Plasmodium falciparum PF3D7_0609500 (VWFA domain-containing protein) [C6KSU2]

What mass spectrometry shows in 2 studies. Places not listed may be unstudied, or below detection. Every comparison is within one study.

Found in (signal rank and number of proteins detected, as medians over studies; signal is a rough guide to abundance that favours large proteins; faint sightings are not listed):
* cultured cells; #1600 of 4200 (1 study)
* stage V gametocytes; #1500 of 2300 (1 study)

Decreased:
* GID1 knockout vs wild type — Plasmodium falciparum parasites in cultured human red blood cells, whole cell lysate — 1.5-fold (n=5)
* GID2 knockout vs wild type — Plasmodium falciparum parasites in cultured human red blood cells, whole cell lysate — 8.5-fold (n=5)
* DPL deletion vs wild type, day 6 — Plasmodium falciparum IGP2 gametocytes in cultured human red blood cells — 6.1-fold (n=4)
* DPL deletion vs wild type, day 9 — Plasmodium falciparum IGP2 gametocytes in cultured human red blood cells — 9.8-fold (n=4)
* DPL deletion vs wild type, day 12 — Plasmodium falciparum IGP2 gametocytes in cultured human red blood cells — 10-fold (n=4)